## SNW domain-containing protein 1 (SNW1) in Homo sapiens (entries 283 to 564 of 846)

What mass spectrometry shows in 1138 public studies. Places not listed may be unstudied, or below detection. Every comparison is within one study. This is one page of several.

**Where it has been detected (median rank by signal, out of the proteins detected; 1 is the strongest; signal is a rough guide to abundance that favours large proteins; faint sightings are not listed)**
* UM-UC-3 cells	no. 1200 of 4100 (2 studies, 1100 to 1200)
* EBC-1 cells	no. 1300 of 5000 (2 studies, 480 to 2100)
* BEAS-2B cells	no. 1300 of 5100 (2 studies, 1100 to 1500)
* endometrial organoids	no. 600 of 1100 (1 study)
* SW480 and SW620 cells	no. 1100 of 3700 (1 study)
* U-87 MG cells	no. 1300 of 5200 (4 studies, 970 to 1800)
* thymus	no. 1000 of 3100 (1 study)
* THP-1 cells	no. 1300 of 4600 (18 studies, middle half 850 to 1400)
* SD-1 cells	no. 1400 of 5700 (1 study)
* conventional CD4+ T cells	no. 1000 of 3000 (1 study)
* WM239A cells	no. 1600 of 7200 (1 study)
* KM12C cells	no. 1500 of 6800 (1 study)
* Ishikawa cells	no. 1400 of 5400 (2 studies, 710 to 2000)
* H1299 cells	no. 1600 of 7300 (3 studies, 1000 to 3200)
* U2OS cells	no. 1300 of 4800 (20 studies, middle half 810 to 1500)
* MEG-01 cells	no. 1600 of 7300 (2 studies, 1500 to 1800)
* ME-1 cells	no. 1400 of 5800 (1 study)
* SK-MEL-147 cells	no. 1700 of 8000 (1 study)
* AC16 cells	no. 1500 of 6500 (2 studies, 1200 to 1800)
* PLB-985 cells	no. 1500 of 5900 (1 study)
* fibroblasts (Homo sapiens with human cytomegalovirus)	no. 1500 of 6600 (1 study)
* LUHMES cells	no. 1300 of 4700 (2 studies, 1000 to 1600)
* H441 cells	no. 1700 of 7600 (3 studies, 1500 to 1800)
* MOLM-13 cells	no. 1300 of 4800 (4 studies, 660 to 1400)
* naive B cells	no. 1100 of 3300 (2 studies)
* HFFF2 cells (Homo sapiens with Human betaherpesvirus 5)	no. 1600 of 6800 (1 study)
* iPSC-derived midbrain progenitor cells	no. 1600 of 6700 (1 study)
* induced neurons	no. 1600 of 6700 (4 studies, 860 to 2300)
* MCF-7 cells	no. 1400 of 5200 (26 studies, middle half 1200 to 1800)
* tonsil	no. 1400 of 5000 (1 study)
* SEM cells	no. 1800 of 8100 (1 study)
* A549 cells	no. 1500 of 6200 (29 studies, middle half 930 to 1800)
* VCaP cells	no. 1500 of 6300 (2 studies, 1400 to 1700)
* AGS cells	no. 1400 of 5300 (3 studies, 1200 to 1700)
* AC16 cells (Homo sapiens with Severe acute respiratory syndrome coronavirus 2)	no. 1300 of 4400 (1 study)
* CCRF-CEM cells	no. 1200 of 3600 (1 study)
* OCI cells	no. 1000 of 2900 (1 study)
* iPSC-derived neurons	no. 1600 of 6800 (6 studies, 870 to 2900)
* HPB-ALL cells	no. 1100 of 3200 (1 study)
* mammary epithelial and breast cancer cell lines	no. 1300 of 4300 (1 study)
* lung endothelial cells	no. 1800 of 8500 (1 study)
* Patu-T cells	no. 1000 of 2800 (1 study)
* H1975 cells	no. 1100 of 3000 (1 study)
* HCA2 fibroblasts	no. 880 of 2000 (1 study)
* endothelial cells	no. 1300 of 4300 (1 study)
* MOLT-16 cells	no. 1200 of 3400 (1 study)
* Kasumi-1 cells	no. 1300 of 4500 (3 studies, 930 to 2400)
* SK-OV-3 cells	no. 1200 of 3400 (6 studies, 280 to 1600)
* CD3+ T cells	no. 1100 of 3100 (1 study)
* ARPE-19 cells	no. 1600 of 6600 (2 studies, 1200 to 2000)
* MM.1S cells	no. 1500 of 5600 (8 studies, middle half 1500 to 2100)
* HCCLM3 cells	no. 1500 of 5800 (1 study)
* HepG2 cells	no. 1500 of 5800 (21 studies, middle half 1300 to 1800)
* hTERT RPE-1 cells	no. 1700 of 7100 (3 studies, 1500 to 2000)
* QH cells	no. 1200 of 3500 (1 study)
* P12-ICHIKAWA cells	no. 1200 of 3300 (1 study)
* SK-N-SH cells (Homo sapiens with Severe acute respiratory syndrome coronavirus 2)	no. 1400 of 4600 (1 study)
* kidney organoids	no. 1300 of 3800 (2 studies, 1200 to 1400)
* DKFZ-BT40 cells	no. 1500 of 5600 (1 study)
* endothelial colony forming cells	no. 1900 of 8300 (1 study)
* Huh-7 Lunet cells	no. 1100 of 2700 (1 study)
* umbilical vein endothelial cells	no. 1500 of 5400 (5 studies, 1100 to 2500)
* DU145 cells	no. 1600 of 6200 (2 studies, 1600 to 1700)
* Huh7 cells (Homo sapiens with Poliovirus)	no. 870 of 1800 (1 study)
* PEER cells	no. 1200 of 3400 (1 study)
* SCC-25 cells	no. 1200 of 3300 (1 study)
* ML-2 cells	no. 1600 of 5800 (1 study)
* MIA PaCa-2 cells	no. 1500 of 5200 (11 studies, middle half 1100 to 1600)
* epidermis	no. 1100 of 2600 (1 study)
* neural stem cell spheroids	no. 1100 of 2600 (1 study)
* retinal pigment epithelium	no. 1800 of 7100 (1 study)
* SK-MEL-28 cells	no. 1700 of 7000 (2 studies, 1700 to 1800)
* iPSC-derived microglia	no. 1700 of 6700 (2 studies, 1000 to 2400)
* MCF7 and T47D cells	no. 1800 of 7400 (1 study)
* BJ-5ta cells	no. 1700 of 6400 (1 study)
* HUVEC	no. 1700 of 6300 (6 studies, 1000 to 2400)
* OE33 cells	no. 1400 of 4600 (2 studies, 1100 to 1800)
* WM-266-4 cells	no. 1100 of 2500 (1 study)
* WPMY-1 cells	no. 1200 of 3100 (1 study)
* MKL-1 cells (Homo sapiens with Merkel cell polyomavirus)	no. 1300 of 3900 (1 study)
* Panc 10.05 cells	no. 1600 of 5500 (1 study)
* A673 cells	no. 1600 of 5900 (2 studies, 1400 to 1900)
* cardiac endothelial cells	no. 2000 of 8400 (1 study)
* SUP-T1 cells	no. 1100 of 2700 (2 studies, 1000 to 1200)
* HSB-2 cells	no. 1200 of 3300 (1 study)
* metastatic pancreatic ductal adenocarcinoma tumor	no. 1800 of 7000 (1 study)
* iPSC-derived dopaminergic neurons	no. 2000 of 8800 (1 study)
* liver sinusoidal endothelial cells	no. 1800 of 6800 (1 study)
* C-28/I2 cells	no. 1300 of 3800 (1 study)
* liver endothelial cells	no. 2000 of 8400 (1 study)
* VM-Cub-1 cells	no. 1100 of 2400 (1 study)
* CD4+ CAR-T cells	no. 1600 of 5100 (1 study)
* AsPC-1 cells	no. 1600 of 5300 (2 studies, 1500 to 1700)
* coronary artery endothelial cells	no. 1500 of 4700 (3 studies, 1000 to 1600)
* valve interstitial cells	no. 1900 of 7600 (1 study)
* LOUCY cells	no. 1300 of 3600 (1 study)
* iPS cells	no. 1300 of 3400 (5 studies, 890 to 1500)
* MEL202 R625G-DEG cells	no. 2000 of 7900 (1 study)
* OCI-AML3 cells	no. 1500 of 4300 (3 studies, 1300 to 1600)
* brainstem organoids	no. 1200 of 3000 (1 study)
* ChiPS4 cells	no. 1400 of 3900 (1 study)
* ALL-SIL cells	no. 1300 of 3300 (1 study)
* H4 cells	no. 1600 of 5100 (1 study)
* memory T cells	no. 1700 of 5500 (1 study)
* pluripotent stem cell-derived neurons	no. 1400 of 4100 (1 study)
* SW1990 cells	no. 1900 of 7000 (1 study)
* peripheral blood leukocytes	no. 1400 of 4100 (1 study)
* U251 cells	no. 1800 of 6600 (2 studies, 1400 to 2200)
* HMy2.C1R cells	no. 2000 of 7700 (1 study)
* T cells	no. 1400 of 3900 (6 studies, 540 to 2400)
* SKM-1 cells	no. 1700 of 6000 (1 study)
* B cells	no. 1200 of 2900 (3 studies, 520 to 2000)
* MCF10A cells	no. 1700 of 5600 (9 studies, middle half 1400 to 1800)
* BPH1 cells	no. 900 of 1600 (1 study)
* MDA-MB-468 cells	no. 1700 of 5600 (5 studies, 980 to 2000)
* A-498 cells	no. 1700 of 5300 (2 studies, 1500 to 1900)
* Panc-1 cells	no. 1800 of 6200 (6 studies, 1200 to 2400)
* MCF7-TR cells	no. 820 of 1300 (1 study)
* THP-1 cells (Homo sapiens with Semliki Forest virus)	no. 1600 of 4900 (1 study)
* lymphoblastoid cells	no. 1400 of 3600 (2 studies, 1200 to 1600)
* colorectal cancer organoids	no. 1800 of 6200 (3 studies, 1600 to 2800)
* PC-3 and PC-3M cells	no. 1200 of 2600 (1 study)
* HCT-15 cells	no. 1800 of 5900 (2 studies, 1000 to 2600)
* PC-3 cells	no. 1900 of 6400 (9 studies, middle half 1300 to 1900)
* esophagus	no. 1600 of 4600 (4 studies, 1400 to 2700)
* Burkitt lymphoma tumor	no. 1600 of 4900 (1 study)
* NCI-H2030 cells	no. 1800 of 5600 (2 studies, 1500 to 2000)
* MDA-MB-435 cells	no. 1100 of 2000 (1 study)
* HFFF2 cells	no. 1900 of 6700 (1 study)
* QBI-293 cells	no. 2000 of 7000 (1 study)
* VL-17A cells	no. 1800 of 6100 (1 study)
* SUIT-2.028 cells	no. 990 of 1700 (1 study)
* kidney tubules	no. 1700 of 5000 (1 study)
* HFE cells	no. 970 of 1700 (1 study)
* cancer-associated fibroblasts	no. 1900 of 6700 (2 studies, 1900 to 2000)
* KARPAS-45 cells	no. 1400 of 3400 (1 study)
* Hep3B2.1-7 cells	no. 1900 of 6600 (1 study)
* DLD-1 cells	no. 1500 of 3800 (9 studies, middle half 1100 to 1500)
* HepAD38 cells	no. 1600 of 4400 (1 study)
* glioblastoma cells	no. 2000 of 6800 (4 studies, 1000 to 2900)
* KURAMOCHI cells	no. 1700 of 5100 (1 study)
* SK-N-SH cells	no. 1400 of 3300 (1 study)
* SW1463 cells	no. 2200 of 8600 (1 study)
* frontal lobe	no. 1300 of 3000 (1 study)
* OVSAHO cells	no. 1700 of 5000 (1 study)
* blood outgrowth endothelial cells	no. 2200 of 8300 (1 study)
* GAMG cells	no. 2000 of 7000 (2 studies, 1900 to 2100)
* THP-1 macrophages	no. 1700 of 5200 (6 studies, 1400 to 2600)
* HPAC cells	no. 1600 of 4300 (2 studies, 1500 to 1700)
* LM3 cells	no. 1800 of 5300 (1 study)
* skin fibroblasts	no. 1600 of 4400 (7 studies, 1400 to 2900)
* ACH-3P cells	no. 1200 of 2600 (1 study)
* iPSC-derived endothelial cells	no. 2000 of 6700 (1 study)
* ovarian tumor	no. 2100 of 7300 (3 studies, 1400 to 2900)
* brain organoids (Homo sapiens with Oropouche virus)	no. 1800 of 5200 (1 study)
* chronic lymphocytic leukemia cells	no. 1500 of 3800 (3 studies, 1100 to 2600)
* naive T cells	no. 1800 of 5400 (1 study)
* HBLAK cells	no. 1200 of 2400 (1 study)
* HBEC3-KT cells	no. 1700 of 4600 (1 study)
* exocrine pancreas parenchyma	no. 1900 of 5900 (1 study)
* iPSC-derived cortical neurons	no. 1800 of 5500 (2 studies, 1200 to 2400)
* enteroids	no. 2000 of 6300 (1 study)
* keratinocytes	no. 1600 of 4200 (5 studies, 1100 to 2400)
* bladder cancer cell lines	no. 1700 of 4900 (1 study)
* HFFF-TERT fibroblasts (Homo sapiens with human cytomegalovirus)	no. 1900 of 5800 (1 study)
* PL45 cells	no. 1200 of 2500 (1 study)
* THP-1 macrophages (Homo sapiens with Vaccinia virus)	no. 2100 of 7200 (1 study)
* SW48 cells	no. 1400 of 3400 (1 study)
* blastocyst	no. 1900 of 5800 (1 study)
* HFF-1 cells	no. 1800 of 5400 (3 studies, 1700 to 2000)
* H1688 cells	no. 1200 of 2200 (1 study)
* iPSC-derived cardiomyocyte differentiation culture	no. 1600 of 4400 (1 study)
* midbrain organoids	no. 1700 of 4400 (2 studies, 1600 to 1700)
* prostate cancer organoids	no. 2100 of 7100 (1 study)
* SK-N-BE(2)-C cells	no. 1700 of 4700 (1 study)
* CHME3 cells	no. 1500 of 3800 (1 study)
* trophoblast stem cells	no. 1800 of 5200 (2 studies, 1700 to 2000)
* pancreatic tumor	no. 2300 of 8200 (2 studies)
* SK-MEL-2 cells	no. 2000 of 6600 (1 study)
* internal thoracic artery endothelial cells	no. 1400 of 3000 (1 study)
* SeAx cells	no. 1500 of 3500 (1 study)
* LS1034 cells	no. 2300 of 7900 (1 study)
* breast tumor	no. 1700 of 4600 (5 studies, 1500 to 2000)
* CD8+ T cells	no. 1200 of 2400 (2 studies, 1100 to 1400)
* head and neck squamous cell carcinoma tumor	no. 2400 of 9200 (1 study)
* LNCaP cells	no. 2000 of 6100 (6 studies, 1200 to 2600)
* lung	no. 1900 of 5300 (6 studies, 1500 to 2400)
* urothelial tumor cells	no. 1600 of 3700 (1 study)
* dermal lymphatic endothelial cells	no. 1800 of 4600 (1 study)
* intermediate monocytes	no. 1700 of 4100 (1 study)
* LN-18 cells	no. 1200 of 2300 (1 study)
* oral squamous cell carcinoma	no. 1700 of 4600 (1 study)
* iPSC-derived astrocytes (Homo sapiens with JC polyomavirus)	no. 2300 of 7600 (1 study)
* HFF-1 cells (Homo sapiens with Human betaherpesvirus 5)	no. 1800 of 5100 (1 study)
* intestine	no. 1200 of 2200 (1 study)
* CaOV3 cells	no. 1900 of 5000 (1 study)
* A549-ACE2 cells (Homo sapiens with Severe acute respiratory syndrome-related coronavirus)	no. 2000 of 5700 (1 study)
* T24 cells	no. 1400 of 3000 (3 studies, 1000 to 1700)
* SNU-423 cells	no. 2100 of 6600 (1 study)
* intrahepatic cholangiocarcinoma cell lines	no. 1400 of 2700 (1 study)
* SNU-387 cells	no. 2100 of 6300 (2 studies, 1400 to 2800)
* LS174T cells	no. 1800 of 4700 (2 studies, 1300 to 2300)
* A549 cells (Homo sapiens with Severe acute respiratory syndrome coronavirus 2)	no. 1700 of 4100 (4 studies, 1200 to 1900)
* NUGC cells	no. 1300 of 2200 (1 study)
* skin	no. 1700 of 4100 (4 studies, 1400 to 2200)
* SK-N-SH cells (Homo sapiens with West Nile virus)	no. 1500 of 3200 (1 study)
* iPSC-derived cardiac cells	no. 2200 of 6800 (1 study)
* DKFZ-BT66 cells	no. 2000 of 5700 (1 study)
* colon organoids	no. 1900 of 4800 (2 studies, 1400 to 2300)
* MO3.13 cells	no. 1300 of 2400 (2 studies, 1100 to 1500)
* SK-N-SH cells (Homo sapiens with Japanese encephalitis virus)	no. 1500 of 3200 (1 study)
* HPNE cells	no. 1900 of 4900 (1 study)
* brain microvascular endothelial cells	no. 1900 of 4900 (5 studies, 1500 to 2500)
* pancreatic duct-like organoids	no. 1900 of 5200 (2 studies, 1100 to 2800)
* SUIT-2 cells	no. 1300 of 2300 (2 studies, 1200 to 1400)
* ECRF24 cells	no. 1600 of 3300 (1 study)
* NT2-D1 cells	no. 1900 of 4800 (1 study)
* LPS141 cells	no. 2200 of 6600 (1 study)
* C1R cells	no. 1300 of 2200 (1 study)
* honeycomb cyst airway	no. 1600 of 3500 (1 study)
* Caki-1 cells	no. 1600 of 3400 (1 study)
* MKN cells	no. 1300 of 2200 (1 study)
* granulosa cells	no. 1900 of 4600 (3 studies, 1800 to 2100)
* SaOS-2 cells	no. 2300 of 7000 (1 study)
* iPSC-derived midbrain dopaminergic neurons	no. 2300 of 6800 (2 studies, 1800 to 2800)
* trophectoderm stem cells	no. 1500 of 3000 (1 study)
* bone marrow stromal stem cells	no. 1700 of 3700 (1 study)
* HPDE cells	no. 1400 of 2500 (1 study)
* monocytes	no. 1500 of 3000 (3 studies, 780 to 1900)
* iPSC-derived astrocytes	no. 2300 of 6800 (4 studies, 2100 to 2800)
* HGEK-16 gingival keratinocytes	no. 1600 of 3100 (1 study)
* UPMM3 cells	no. 1600 of 3200 (1 study)
* tumor pericytes	no. 2100 of 5600 (1 study)
* liver	no. 2200 of 5800 (6 studies, 1800 to 3900)
* exocrine pancreas	no. 2100 of 5800 (2 studies, 2000 to 2300)
* glioblastoma stem cells	no. 1500 of 2900 (2 studies, 1400 to 1700)
* A375R cells	no. 2100 of 5600 (1 study)
* colorectal adenoma	no. 2100 of 5200 (2 studies, 1900 to 2200)
* urothelial tumoroids	no. 1800 of 3800 (1 study)
* BxPC-3 cells	no. 1400 of 2400 (1 study)
* pheochromocytoma cells	no. 1700 of 3600 (1 study)
* cartilage chondrocytes	no. 1600 of 3100 (1 study)
* choroid plexus organoids	no. 2300 of 6300 (1 study)
* Caki-2 cells	no. 1700 of 3300 (1 study)
* SK-HEP-1 cells	no. 1800 of 3600 (1 study)
* MNT-1 cells	no. 2200 of 5800 (2 studies, 2000 to 2400)
* RPE1 cells	no. 1800 of 3800 (4 studies, 1400 to 2700)
* cortical organoids	no. 2000 of 4900 (4 studies, 880 to 2300)
* teratoma	no. 1700 of 3400 (1 study)
* Capan-2 cells	no. 1800 of 3600 (2 studies, 1500 to 2000)
* LGG275 astrocytoma cells	no. 2200 of 5300 (1 study)
* articular chondrocytes	no. 2500 of 7200 (1 study)
* HPAF-II cells	no. 1800 of 3800 (2 studies, 1600 to 2100)
* NCH82 cells	no. 1500 of 2600 (1 study)
* craniopharyngioma	no. 1800 of 3600 (1 study)
* podocytes	no. 1600 of 2900 (1 study)
* N/TERT keratinocytes	no. 2100 of 4700 (1 study)
* HGEK-16 gingival keratinocytes (Homo sapiens with Aggregatibacter aphrophilus with Aggregatibacter actinomycetemcomitans)	no. 1700 of 3300 (1 study)
* patient-derived glioblastoma cells	no. 1900 of 4100 (1 study)
* BT40 cells	no. 2100 of 4600 (1 study)
* THP-1 cells (Homo sapiens with Mycobacterium marinum)	no. 1700 of 3100 (1 study)
* 2102Ep cells	no. 1700 of 3200 (1 study)
* CFPAC-1 cells	no. 1400 of 2100 (1 study)
* kidney cortex	no. 2400 of 6200 (1 study)
* ACHN cells	no. 1800 of 3400 (1 study)
* diffuse intrinsic pontine glioma cells	no. 1600 of 2600 (1 study)
* bone marrow plasma cells	no. 2200 of 4900 (2 studies, 2000 to 2300)
* pancreatic islets	no. 2100 of 4700 (3 studies, 1900 to 2200)
* dermal fibroblasts	no. 2300 of 5800 (7 studies, 1000 to 3000)
* 92-1 cells	no. 1700 of 2900 (1 study)
* MUTZ-3 cells	no. 2000 of 4200 (1 study)
* umbilical cord blood	no. 1400 of 2200 (1 study)
* triple-negative breast cancer cells	no. 1500 of 2300 (1 study)
* melanoma	no. 2600 of 7300 (3 studies, 1700 to 2900)
* 786-O cells	no. 1400 of 2200 (1 study)
* cholangiocytes	no. 2700 of 7500 (1 study)
* RMG-1 cells	no. 1600 of 2500 (1 study)
* monocyte-derived macrophages	no. 2400 of 5700 (5 studies, 1900 to 2800)
* cultured adipocytes	no. 2400 of 6000 (1 study)
* LN-229 cells	no. 1700 of 2900 (1 study)
* H226 cells	no. 1800 of 3100 (1 study)
* RPTEC/TERT1 cells	no. 1800 of 3300 (2 studies, 1700 to 2000)